# HexCer 42:3;O2

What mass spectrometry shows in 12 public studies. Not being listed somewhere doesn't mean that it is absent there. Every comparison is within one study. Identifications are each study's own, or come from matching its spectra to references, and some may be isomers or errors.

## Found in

  liver (Mus musculus); 2 studies
  HEK293 cells (Homo sapiens); 1 study
  blood plasma (Homo sapiens); 1 study
  22Rv1 cells (Homo sapiens); 1 study
  MIA PaCa-2 cells (Homo sapiens); 1 study
  frontal cortex (Homo sapiens); 1 study
  adrenal gland (Mus musculus); 1 study
  brain (Mus musculus); 1 study
  brown adipose tissue (Mus musculus); 1 study
  skeletal muscle (Mus musculus); 1 study
  mPDAC1 cells (Mus musculus); 1 study
  pancreatic cancer cells (Mus musculus); 1 study
  cerebral cortex (Mus musculus); 1 study
  blood serum (Rattus norvegicus); 1 study
  hippocampus (Rattus norvegicus); 1 study
  optic chiasm (Xenopus laevis); 1 study
  optic tectum (Xenopus laevis); 1 study

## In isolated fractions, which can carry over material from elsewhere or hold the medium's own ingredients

  frontal cortex, extracellular vesicles (Homo sapiens); 1 study
  skeletal muscle, mitochondria (Mus musculus); 1 study

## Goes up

  liver of 8-10 week old male C57BL/6J mice | Fads2 knockout vs wild type | 2x (n=3)
  mouse pancreatic ductal adenocarcinoma mPDAC1 cells cultured in RPMI | alpha-eleostearic acid (50 uM, 24 h) vs vehicle, in RPMI | 3.1x (n=3)
  mouse mPDAC1 pancreatic cancer cells cultured in RPMI | tung oil-BSA vs fatty acid-free BSA, cells in RPMI | 2.5x (n=3)